== 19-HETE ==

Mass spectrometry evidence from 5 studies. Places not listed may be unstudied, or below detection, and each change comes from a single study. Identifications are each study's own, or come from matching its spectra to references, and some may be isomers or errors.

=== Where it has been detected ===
- blood plasma (Homo sapiens)  2 studies
- liver (Homo sapiens)  1 study
- blood serum (Homo sapiens)  1 study
- lung (Mus musculus)  1 study
- blood plasma (Mus musculus)  1 study